Proteins of whole Caenorhabditis elegans worms fed Escherichia coli OP50

Whole C. elegans worms were raised on Escherichia coli OP50, the standard non-pathogenic laboratory food, and their total protein was analysed. They served as the control for worms exposed to the human pathogen Salmonella enterica serovar Typhi.

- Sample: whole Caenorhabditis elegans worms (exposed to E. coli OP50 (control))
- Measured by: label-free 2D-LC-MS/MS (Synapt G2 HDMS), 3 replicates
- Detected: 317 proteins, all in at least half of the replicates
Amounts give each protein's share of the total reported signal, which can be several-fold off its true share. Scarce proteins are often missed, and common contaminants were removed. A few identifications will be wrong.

- act-1/act-3/act-4/… (Actin-1) [P0DM41]  19%
- eef-1A.1 (Elongation factor 1-alpha) [P53013]  5.9%
- vit-6 (Vitellogenin-6) [P18948]  3.7%
- atp-2 (ATP synthase subunit beta, mitochondrial) [P46561]  3.3%
- act-5 (Actin) [O45815]  2.2%
- vit-2/pgp-14 (Vitellogenin-2) [P05690]  2.2%
- atp-1 (ATP synthase subunit alpha, mitochondrial) [Q9XXK1]  1.8%
- eef-2 (Elongation factor 2) [P29691]  1.8%
- ahcy-1 (Adenosylhomocysteinase) [P27604]  1.7%
- F46H5.3 (Probable arginine kinase F46H5.3) [Q10454]  1.4%
- lev-11 (Tropomyosin isoforms a/b/d/f) [Q22866]  1.2%
- vgln-1 (ViGiLN homolog) [Q17832]  1.1%
- gpd-3/gpd-2 (Glyceraldehyde-3-phosphate dehydrogenase 3) [P17330]  1.1%
- vha-12 (V-type proton ATPase subunit B 1) [Q19626]  1.1%
- CELE_F57B9.3 (RNA helicase) [Q20935]  1%
- unc-54 (Myosin-4) [P02566]  1%
- gdh-1 (Glutamate dehydrogenase) [Q23621]  0.99%
- hsp-1 (Heat shock protein hsp-1) [P09446]  0.97%
- hsp-90 (Heat shock protein 90) [Q18688]  0.89%
- aldo-2 (Fructose-bisphosphate aldolase 2) [P46563]  0.81%
- mdh-1 (Malate dehydrogenase, cytoplasmic) [Q9UAV5]  0.8%
- rps-0 (Small ribosomal subunit protein uS2) [P46769]  0.75%
- rpl-3 (Large ribosomal subunit protein uL3) [P50880]  0.73%
- cts-1 (Probable citrate synthase, mitochondrial) [P34575]  0.71%
- tbb-2 (Tubulin beta-2 chain) [P52275]  0.67%
- cgh-1 (ATP-dependent RNA helicase cgh-1) [Q95YF3]  0.64%
- ucr-2.1 (Ubiquinol-Cytochrome c oxidoReductase complex) [G5ED31]  0.54%
- rplp-0 (Large ribosomal subunit protein uL10) [Q93572]  0.54%
- myo-3 (Myosin-3) [P12844]  0.51%
- unc-15 (Paramyosin) [P10567]  0.5%
- alh-8 (Probable methylmalonate-semialdehyde/malonate-semialdehyde dehydrogenase [acylating], mitochondrial) [P52713]  0.48%
- ant-1.1 (Adenine Nucleotide Translocator) [O45865]  0.47%
- tbb-4 (Tubulin beta-4 chain) [P41937]  0.46%
- vit-5 (Vitellogenin-5) [P06125]  0.44%
- vha-13 (V-type proton ATPase catalytic subunit A) [Q9XW92]  0.42%
- hsp-60 (Chaperonin homolog Hsp-60, mitochondrial) [P50140]  0.41%
- hsp-3 (Heat shock 70 kDa protein C) [P27420]  0.41%
- aldo-1 (Fructose-bisphosphate aldolase 1) [P54216]  0.41%
- rpn-3 (26S proteasome non-ATPase regulatory subunit 3) [Q04908]  0.4%
- acer-1 (ACEtyl-CoA Regulator) [Q18599]  0.4%
- myo-5 (MYOsin heavy chain structural genes) [Q21000]  0.38%
- rpl-4 (Large ribosomal subunit protein uL4) [O02056]  0.38%
- acaa-2 (ACetyl-CoA Acyltransferase 2 homolog) [O45552]  0.37%
- hsp-110 (Heat shock protein 110) [Q05036]  0.37%
- CELE_R07H5.8 (Adenosine kinase) [Q93934]  0.37%
- ucr-1 (Cytochrome b-c1 complex subunit 1, mitochondrial) [P98080]  0.37%
- aco-2 (Probable aconitate hydratase, mitochondrial) [P34455]  0.37%
- pck-2 (Phosphoenolypyruvate CarboxyKinase) [O02286]  0.37%
- pck-1 (Phosphoenolypyruvate CarboxyKinase) [O44906]  0.36%
- pdi-2 (Protein disulfide-isomerase 2) [Q17770]  0.35%
- tba-2 (Tubulin alpha-2 chain) [P34690]  0.35%
- CELE_F45D11.14 (AAA domain-containing protein) [Q9N5T2]  0.34%
- idh-1 (Isocitrate dehydrogenase) [Q21032]  0.34%
- dim-1 (Disorganized muscle protein 1) [Q18066]  0.34%
- ifa-4 (Intermediate filament protein ifa-4) [P90900]  0.34%
- suca-1 (Succinate--CoA ligase [ADP-forming] subunit beta, mitochondrial) [P53588]  0.33%
- cbs-1 (Cystathionine beta-synthase cbs-1) [G5EFH8]  0.32%
- tkt-1 (TransKeTolase homolog) [O17759]  0.32%
- cct-2 (T-complex protein 1 subunit beta) [P47207]  0.31%
- crt-1 (Calreticulin) [P27798]  0.3%
- pdi-3 (Protein disulfide-isomerase) [G5ED07]  0.3%
- unc-27 (Troponin I 2) [Q9GYF1]  0.29%
- CELE_F28B4.3 (C-type LECtin) [Q19853]  0.29%
- asp-1 (Aspartic protease 1) [G5EEI4]  0.26%
- ifd-1 (Intermediate filament protein ifd-1) [Q86DC6]  0.26%
- alh-1 (ALdehyde deHydrogenase) [Q20780]  0.26%
- dhs-28 (DeHydrogenases_ Short chain) [Q21481]  0.26%
- myo-1 (Myosin-1) [P02567]  0.25%
- pdi-1 (Protein disulfide-isomerase 1) [Q17967]  0.25%
- vha-11 (V-type proton ATPase subunit C) [Q9XXU9]  0.25%
- got-2.2 (Aspartate aminotransferase) [Q17994]  0.25%
- F37C4.5 (Protein F37C4.5) [O44400]  0.24%
- uba-1 (UBA (Human ubiquitin) related) [Q3S1J5]  0.24%
- adh-1 (Alcohol dehydrogenase 1) [Q17334]  0.24%
- pcca-1 (Propionyl-CoA carboxylase alpha chain, mitochondrial) [Q19842]  0.24%
- glp-4 (Valine--tRNA ligase) [Q9U1Q4]  0.24%
- ifb-2 (Intermediate filament protein ifb-2) [Q19286]  0.24%
- hsp-6 (Heat shock protein hsp-6) [P11141]  0.23%
- asp-6 (Aspartic protease 6) [O01530]  0.23%
- fah-1 (Fumarylacetoacetase) [Q94272]  0.23%
- pccb-1 (Propionyl Coenzyme A Carboxylase Beta subunit) [Q20676]  0.23%
- pgk-1 (Probable phosphoglycerate kinase) [P91427]  0.23%
- unc-87 (Protein unc-87) [P37806]  0.23%
- gdi-1 (Rab GDP dissociation inhibitor) [G5EBR1]  0.22%
- enol-1 (Enolase) [Q27527]  0.22%
- tsn-1 (Tudor Staphylococcal Nuclease homolog) [Q19328]  0.22%
- eef-1G (Probable elongation factor 1-gamma) [P54412]  0.22%
- ola-1 (Obg-like ATPase 1) [P91917]  0.21%
- rps-2 (Small ribosomal subunit protein uS5) [P51403]  0.21%
- cdc-48.1 (Transitional endoplasmic reticulum ATPase homolog 1) [P54811]  0.21%
- CELE_F21G4.6 (Serine/threonine-protein kinase TOR) [Q93547]  0.21%
- dlst-1 (DihydroLipoamide S-SuccinylTransferase) [O45148]  0.2%
- aco-1 (Cytoplasmic aconitate hydratase) [Q23500]  0.2%
- vha-15 (Probable V-type proton ATPase subunit H 2) [Q22494]  0.2%
- alh-9 (Putative aldehyde dehydrogenase family 7 member A1 homolog) [P46562]  0.2%
- myo-2 (Myosin-2) [P12845]  0.19%
- ifb-1 (Intermediate filament protein ifb-1) [Q19289]  0.19%
- CELE_T22F3.3 (Alpha-1_4 glucan phosphorylase) [Q9N5U1]  0.19%
- upb-1 (UreidoPropionase Beta) [Q19437]  0.19%
- mup-2 (Troponin T) [Q27371]  0.19%
- mtch-1 (MiTochondrial Carrier Homolog) [H2KYJ5]  0.19%
- nap-1 (Nucleosome Assembly Protein) [Q19007]  0.19%
- vig-1 (VIG (Drosophila Vasa Intronic Gene) ortholog) [H2KYR1]  0.18%
- rack-1 (Small ribosomal subunit protein RACK1) [Q21215]  0.18%
- alh-4 (Aldehyde dehydrogenase) [Q86S57]  0.18%
- eat-6 (Sodium/potassium-transporting ATPase subunit alpha) [P90735]  0.18%
- fum-1 (Probable fumarate hydratase, mitochondrial) [O17214]  0.18%
- ogdh-1 (2-oxoglutarate dehydrogenase, mitochondrial) [O61199]  0.18%
- ifc-2/ifc-1 (Intermediate filament protein ifc-2) [Q21067]  0.18%
- fib-1 (rRNA 2'-O-methyltransferase fibrillarin) [Q22053]  0.17%
- ech-1.2 (Enoyl-CoA Hydratase) [Q9GYT0]  0.17%
- idha-1 (Probable isocitrate dehydrogenase [NAD] subunit alpha, mitochondrial) [Q93714]  0.17%
- pmt-2 (Phosphoethanolamine N-methyltransferase 2) [Q22993]  0.17%
- Q9U302 (Polyadenylate-binding protein)  0.17%
- F01G4.6 (Phosphate carrier protein, mitochondrial) [P40614]  0.17%
- asb-2 (ATP synthase F(0) complex subunit B2, mitochondrial) [Q19126]  0.17%
- gta-1 (Probable 4-aminobutyrate aminotransferase, mitochondrial) [Q21217]  0.17%
- adss-1 (Adenylosuccinate synthetase) [P91134]  0.16%
- CELE_Y37E3.17 (Dimethylglycine dehydrogenase, mitochondrial) [H2L0N9]  0.16%
- mdh-2 (Malate dehydrogenase, mitochondrial) [O02640]  0.16%
- cysl-2 (Bifunctional L-3-cyanoalanine synthase/cysteine synthase) [O45679]  0.16%
- kat-1 (Acetyl-CoA acetyltransferase homolog, mitochondrial) [Q22100]  0.15%
- app-1 (Xaa-Pro aminopeptidase app-1) [O44750]  0.15%
- ribo-1 (Dolichyl-diphosphooligosaccharide--protein glycosyltransferase subunit 1) [Q9GZH4]  0.15%
- ckb-3 (Putative choline kinase B3) [P46560]  0.15%
- kin-2 (cAMP-dependent protein kinase regulatory subunit) [P30625]  0.14%
- icl-1 (Bifunctional glyoxylate cycle protein) [Q10663]  0.14%
- ZC434.8 (Probable arginine kinase ZC434.8) [Q27535]  0.14%
- rpoa-1 (DNA-directed RNA polymerase subunit) [G5ED21]  0.14%
- enpl-1/mak-2/phb-1 (Endoplasmin homolog) [Q22235]  0.14%
- ipgm-1 (2,3-bisphosphoglycerate-independent phosphoglycerate mutase) [G5EFZ1]  0.14%
- CELE_T21B10.4 (Uncharacterized protein) [Q22625]  0.14%
- nol-5 (NucleOLar protein) [O45012]  0.14%
- dlat-1 (Dihydrolipoyllysine-residue acetyltransferase component of pyruvate dehydrogenase complex, mitochondrial) [Q19749]  0.14%
- lmn-1 (Lamin-1) [Q21443]  0.14%
- CELE_F32B5.1 (arginine kinase) [O01854]  0.14%
- ads-1 (Alkyldihydroxyacetonephosphate synthase) [O45218]  0.14%
- erm-1 (Moesin/ezrin/radixin homolog 1) [G5EBK3]  0.14%
- dld-1 (Dihydrolipoyl dehydrogenase, mitochondrial) [O17953]  0.13%
- paa-1 (Probable serine/threonine-protein phosphatase PP2A regulatory subunit) [Q09543]  0.13%
- oatr-1 (Probable ornithine aminotransferase, mitochondrial) [Q18040]  0.13%
- rpl-5 (Large ribosomal subunit protein uL18) [P49405]  0.13%
- CELE_R03E9.2 (Glycosyl hydrolase family 63 C-terminal domain-containing protein) [Q21662]  0.13%
- acdh-7 (Acyl CoA DeHydrogenase) [Q22781]  0.13%
- CELE_T23E7.2 (Aggrecan core protein) [L8E6J9]  0.13%
- C32F10.8 (alanine transaminase) [O01685]  0.12%
- CELE_Y71F9AL.9 (CUE domain-containing protein) [Q9N4I3]  0.12%
- sams-1 (Probable S-adenosylmethionine synthase 1) [O17680]  0.12%
- ubq-1/ubq-2 (Polyubiquitin-A) [P0CG71]  0.12%
- pyc-1 (Pyruvate carboxylase 1) [O17732]  0.12%
- Q7KPV0 (G protein a(S) subunit)  0.12%
- pyp-1 (Inorganic pyrophosphatase 1) [Q18680]  0.11%
- CELE_ZC434.7 (PRORP domain-containing protein) [Q23317]  0.11%
- CELE_R05F9.6 (phosphoglucomutase (alpha-D-glucose-1,6-bisphosphate-dependent)) [Q21742]  0.11%
- sucl-1 (Succinate--CoA ligase [ADP/GDP-forming] subunit alpha, mitochondrial) [P53596]  0.11%
- aagr-3 (Acid Alpha Glucosidase Relate) [Q20239]  0.11%
- mmcm-1 (Probable methylmalonyl-CoA mutase, mitochondrial) [Q23381]  0.11%
- inf-1 (Eukaryotic initiation factor 4A) [P27639]  0.11%
- lec-1 (32 kDa beta-galactoside-binding lectin) [P36573]  0.1%
- chc-1 (Probable clathrin heavy chain 1) [P34574]  0.1%
- gpi-1 (Glucose-6-phosphate isomerase) [Q7K707]  0.1%
- gtbp-1 (Ras GTPase-activating protein-binding protein gtbp-1) [Q21351]  0.1%
- hsp-4 (Endoplasmic reticulum chaperone BiP homolog) [P20163]  0.099%
- vit-3 (Vitellogenin-3) [Q9N4J2]  0.099%
- tpp-2 (Tripeptidyl-peptidase 2) [Q09541]  0.098%
- pdha-1 (Probable pyruvate dehydrogenase E1 component subunit alpha, mitochondrial) [P52899]  0.097%
- CELE_H04J21.1 (Domain of unknown function WSN domain-containing protein) [O61207]  0.095%
- rme-1 (Receptor Mediated Endocytosis) [G5ECC3]  0.095%
- ifa-1 (Intermediate filament protein ifa-1) [P90901]  0.094%
- mel-32 (Serine hydroxymethyltransferase) [P50432]  0.093%
- clec-63 (C-type LECtin) [O45444]  0.093%
- nkb-1/nkb-3 (Sodium/potassium-transporting ATPase subunit beta-1) [Q93235]  0.093%
- B0334.3 (2-hydroxyacyl-CoA lyase) [Q17474]  0.092%
- CELE_T02G5.7 (Acetyl-CoA C-acetyltransferase) [Q22101]  0.088%
- CELE_Y43F4B.5 (Phosphoglucomutase-2) [O45934]  0.087%
- rps-4 (Small ribosomal subunit protein eS4) [Q9N3X2]  0.087%
- pyk-1 (Pyruvate kinase) [B7WNA0]  0.087%
- C38D9.8 (F-box associated domain-containing protein) [Q9U3N3]  0.087%
- tba-4 (Tubulin alpha chain) [G5EDD4]  0.085%
- vit-1 (Vitellogenin-1) [P55155]  0.085%
- mccc-1 (MethylCrotonoyl-Coenzyme A Carboxylase (Alpha)) [O45430]  0.084%
- CELE_W08E12.7 (Peptidase M24 domain-containing protein) [Q9N5B3]  0.084%
- mec-12 (Tubulin alpha-3 chain) [P91910]  0.084%
- acs-11 (Fatty Acid CoA Synthetase family) [Q20264]  0.084%
- alh-3 (10-formyltetrahydrofolate dehydrogenase) [G5ECV9]  0.083%
- cand-1 (Cullin-associated NEDD8-dissociated protein 1) [G5ED41]  0.082%
- acp-6 (ACid Phosphatase family) [Q9GUF2]  0.082%
- egl-45 (Eukaryotic translation initiation factor 3 subunit A) [P34339]  0.082%
- cct-3 (T-complex protein 1 subunit gamma) [Q9N4J8]  0.082%
- tba-8 (Tubulin alpha-8 chain) [P52274]  0.082%
- acs-5 (Fatty Acid CoA Synthetase family) [Q9XWD1]  0.082%
- C07D8.6 (NADP-dependent oxidoreductase domain-containing protein) [P91020]  0.08%
- csp-2 (Putative inactive caspase B) [Q9TZP5]  0.08%
- irg-7 (Protein irg-7) [A0A131MBU3]  0.08%
- sdha-1 (Succinate dehydrogenase [ubiquinone] flavoprotein subunit, mitochondrial) [Q09508]  0.08%
- rpt-6 (26S proteasome regulatory subunit 8) [Q9XTT9]  0.079%
- vdac-1 (Probable voltage-dependent anion-selective channel) [Q21752]  0.079%
- tufm-1 (Elongation factor Tu homologue) [G5ECM6]  0.079%
- nol-56 (Nucleolar protein 56) [Q21276]  0.078%
- C05C10.3 (Probable succinyl-CoA:3-ketoacid coenzyme A transferase, mitochondrial) [Q09450]  0.077%
- nuo-1 (NADH dehydrogenase [ubiquinone] flavoprotein 1_ mitochondrial) [Q17880]  0.077%
- lec-5 (Galectin) [G5EFI4]  0.075%
- gsr-1 (Glutathione reductase, mitochondrial) [Q93379]  0.075%
- fln-1 (FiLamiN (Actin binding protein) homolog) [D0IMZ5]  0.075%
- hphd-1 (Hydroxyacid-oxoacid transhydrogenase, mitochondrial) [Q9U2M4]  0.071%
- acdh-12 (Acyl CoA DeHydrogenase) [Q19057]  0.071%
- rpl-6 (Large ribosomal subunit protein eL6) [P47991]  0.071%
- CELE_Y55F3AM.13 (FH2 domain-containing protein) [Q9N362]  0.071%
- cct-5 (T-complex protein 1 subunit epsilon) [P47209]  0.069%
- unc-44 (AO66 ankyrin) [G5ECZ1]  0.069%
- ril-1 (RNAi-Induced Longevity) [O17694]  0.068%
- cas-1 (Adenylyl cyclase-associated protein) [Q95YA9]  0.068%
- ucr-2.2 (Ubiquinol-Cytochrome c oxidoReductase complex) [Q22370]  0.068%
- C09G1.2 (KRAP_IP3R_bind domain-containing protein) [Q17863]  0.067%
- cth-2 (Putative cystathionine gamma-lyase 2) [P55216]  0.067%
- prp-19 (Pre-mRNA-processing factor 19) [Q10051]  0.067%
- gpd-1/gpd-4 (Glyceraldehyde-3-phosphate dehydrogenase 1) [P04970]  0.067%
- dhs-6 (DeHydrogenases_ Short chain) [Q09979]  0.066%
- daf-22 (Non-specific lipid-transfer protein-like 2) [G5EDP2]  0.065%
- cct-8 (T-complex protein 1 subunit theta) [Q9N358]  0.064%
- spe-5 (V-type proton ATPase subunit B 2) [Q9N5A0]  0.064%
- ctc-2 (Cytochrome c oxidase subunit 2) [P24894]  0.063%
- ctl-2 (Peroxisomal catalase 1) [Q27487]  0.063%
- prdh-1 (Proline dehydrogenase 1, mitochondrial) [O45228]  0.061%
- R53.4 (Putative ATP synthase subunit f, mitochondrial) [Q22021]  0.061%
- pdi-6 (Protein disulfide-isomerase A6 homolog) [Q11067]  0.06%
- phb-2 (Mitochondrial prohibitin complex protein 2) [P50093]  0.06%
- ivd-1 (Isovaleryl-CoA dehydrogenase) [G5EEH6]  0.059%
- cdc-48.2 (Transitional endoplasmic reticulum ATPase homolog 2) [P54812]  0.059%
- cct-7 (Chaperonin Containing TCP-1) [Q9TZS5]  0.059%
- CELE_T19D12.4 (VWFA domain-containing protein) [O76836]  0.058%
- C44E4.4 (Lupus La protein) [O01806]  0.058%
- bckd-1A (2-oxoisovalerate dehydrogenase subunit alpha, mitochondrial) [O45924]  0.058%
- rpl-23A.1 (Large ribosomal subunit protein uL23A) [P48162]  0.058%
- got-1.2 (Aspartate aminotransferase, cytoplasmic) [Q22067]  0.057%
- hrp-2 (HnRNP A1 homolog) [Q9NLD1]  0.056%
- CELE_T08H10.1 (NADP-dependent oxidoreductase domain-containing protein) [Q22352]  0.056%
- ima-3 (Importin subunit alpha-3) [Q19969]  0.056%
- AC3.5 (Aminopeptidase-like protein AC3.5) [Q17405]  0.055%
- cey-2 (C. Elegans Y-box) [P91306]  0.054%
- idh-2 (Isocitrate dehydrogenase) [O17643]  0.054%
- lec-2 (32 kDa GBP) [Q20684]  0.054%
- cpd-1 (CarboxyPeptidase D family) [P91359]  0.054%
- lap-2 (Putative aminopeptidase W07G4.4) [Q27245]  0.052%
- CELE_F18F11.1 (Peroxisomal membrane protein 4) [P91262]  0.052%
- CELE_R151.2 (ribose-phosphate diphosphokinase) [Q21994]  0.052%
- rpl-12 (Large ribosomal subunit protein uL11) [P61865]  0.051%
- nuo-5 (NADH Ubiquinone Oxidoreductase) [Q9N4Y8]  0.051%
- rps-6 (Small ribosomal subunit protein eS6) [Q9NEN6]  0.05%
- rps-3 (Small ribosomal subunit protein uS3) [P48152]  0.05%
- alh-7 (ALdehyde deHydrogenase) [O02266]  0.05%
- mec-7 (Tubulin beta-1 chain) [P12456]  0.05%
- CELE_F31E9.3 (F-box domain-containing protein) [O45428]  0.049%
- cct-6 (T-complex protein 1 subunit zeta) [P46550]  0.048%
- sart-3 (Spliceosome associated factor 3, U4/U6 recycling protein) [Q17430]  0.047%
- tars-1 (Threonine--tRNA ligase, cytoplasmic) [P52709]  0.047%
- gpa-16 (Guanine nucleotide-binding protein alpha-16 subunit) [Q9N2V6]  0.046%
- fars-3 (Phenylalanine--tRNA ligase beta subunit) [Q19713]  0.046%
- lea-1 (Plant Late Embryo Abundant (LEA) related) [G5EDH9]  0.045%
- rpn-6.1/ltd-1 (Probable 26S proteasome regulatory subunit rpn-6.1) [Q20938]  0.044%
- let-716 (rRNA biogenesis protein RRP5) [Q18038]  0.043%
- cct-1 (T-complex protein 1 subunit alpha) [P41988]  0.041%
- gcst-1 (Aminomethyltransferase) [Q22968]  0.041%
- CELE_K08E3.5 (UTP--glucose-1-phosphate uridylyltransferase) [Q69Z13]  0.041%
- fkb-6 (Peptidylprolyl isomerase) [O45418]  0.041%
- cpt-2 (Carnitine Palmitoyl Transferase) [G5ECS9]  0.041%
- lin-49 (Protein lin-49) [Q20318]  0.039%
- pars-1 (Prolyl Amino-acyl tRNA Synthetase) [Q22620]  0.039%
- imb-3 (IMportin Beta family) [Q9N5V3]  0.038%
- CELE_F13A7.12 (Methyltransferase FkbM domain-containing protein) [Q7YTN9]  0.038%
- dkc-1 (Putative H/ACA ribonucleoprotein complex subunit 4) [O17919]  0.036%
- vha-2 (V-type proton ATPase 16 kDa proteolipid subunit 2/3) [P34546]  0.035%
- erfa-1 (Eukaryotic peptide chain release factor subunit 1) [O16520]  0.035%
- rpl-10a (Large ribosomal subunit protein uL1) [Q9N4I4]  0.033%
- laf-1 (ATP-dependent RNA helicase laf-1) [D0PV95]  0.033%
- nmy-1 (Non-muscle MYosin) [Q20641]  0.033%
- cars-1 (Cysteinyl Amino-acyl tRNA Synthetase) [A0A061ACL3]  0.033%
- eps-8 (EPS (Human endocytosis) related) [A0A061ACM2]  0.032%
- iars-1 (Isoleucine--tRNA ligase, cytoplasmic) [Q21926]  0.03%
- aars-2 (Alanine--tRNA ligase, cytoplasmic) [O01541]  0.03%
- CELE_Y69A2AR.18 (F-ATPase gamma subunit) [Q95XJ0]  0.03%
- sars-1 (Probable serine--tRNA ligase, cytoplasmic) [Q18678]  0.029%
- CELE_Y71H2AM.11 (Peptidase M20 dimerisation domain-containing protein) [Q9BL46]  0.029%
- K12H4.7 (Putative serine protease K12H4.7) [P34528]  0.029%
- vps-54 (Vacuolar protein sorting-associated protein 54) [Q22639]  0.029%
- CELE_Y77E11A.2 (NAD(+) kinase) [Q9N4A9]  0.028%
- pcaf-1 (p300/CBP Associated Factor homolog) [Q9N3S7]  0.028%
- fbxb-21 (F-box B protein) [P91538]  0.028%
- rcq-5 (ReCQ DNA helicase family) [Q19046]  0.026%
- goa-1/gpa-1/gpa-7/… (Guanine nucleotide-binding protein G(o) subunit alpha) [P51875]  0.026%
- cysl-3 (Cysteine synthase 3) [O01592]  0.026%
- sca-1 (Calcium-transporting ATPase) [G5EEK8]  0.025%
- rps-3A (Small ribosomal subunit protein eS1) [P48154]  0.025%
- pgl-3 (Guanyl-specific ribonuclease pgl-3) [G5EBV6]  0.024%
- aqp-2 (AQuaPorin or aquaglyceroporin related) [Q17571]  0.024%
- acdh-10 (Probable medium-chain specific acyl-CoA dehydrogenase 10, mitochondrial) [Q22347]  0.023%
- CELE_K06G5.1 (VWFA domain-containing protein) [Q9XUT9]  0.022%
- egl-4 (cGMP-dependent protein kinase egl-4) [O76360]  0.022%
- CELE_K07E3.4 (formate--tetrahydrofolate ligase) [Q21284]  0.021%
- lmp-1 (LAMP family protein lmp-1) [Q11117]  0.019%
- hpd-1 (4-hydroxyphenylpyruvate dioxygenase) [Q22633]  0.019%
- fln-2 (FiLamiN (Actin binding protein) homolog) [A0A0K3ASN9]  0.018%
- ifp-1 (Intermediate filament protein ifp-1) [Q09501]  0.017%
- B4YEQ8 (Mitochondrial adenine nucleotide translocase 1.2)  0.016%
- pdhb-1 (Pyruvate dehydrogenase E1 component subunit beta, mitochondrial) [O44451]  0.016%
- CELE_F33D11.10 (RNA helicase) [O44781]  0.015%
- arrd-25 (ARRestin Domain protein) [Q17624]  0.015%
- hpo-34 (ZM domain-containing protein) [E3W743]  0.014%
- sti-1 (Stress-induced-phosphoprotein 1) [O16259]  0.014%
- gpa-1 (Guanine nucleotide-binding protein alpha-1 subunit) [Q60MJ0]  0.014%
- ifd-2 (Intermediate filament protein ifd-2) [Q19782]  0.012%
- C06E1.1 (Uncharacterized protein C06E1.1) [P34296]  0.012%
- CELE_ZK742.4 (NADH:flavin oxidoreductase/NADH oxidase N-terminal domain-containing protein) [Q23091]  0.011%
- hel-1 (Spliceosome RNA helicase DDX39B homolog) [Q18212]  0.011%
- vha-14 (V-type proton ATPase subunit D) [P34462]  0.01%
- ostb-1 (Dolichyl-diphosphooligosaccharide--protein glycosyltransferase 48 kDa subunit) [P45971]  0.0069%
- F27D4.1 (Probable electron transfer flavoprotein subunit alpha, mitochondrial) [Q93615]  0.0033%

Actin, elongation factor 1-alpha, vitellogenin-6 and mitochondrial ATP synthase subunits lead the list, and body-wall muscle proteins such as myosins, paramyosin and tropomyosin are also prominent. Vitellogenins, the yolk proteins that the adult hermaphrodite intestine makes for the oocytes, rank high, which points to reproductively active adults. Ribosomal proteins, heat shock chaperones and glycolytic and TCA cycle enzymes make up much of the rest.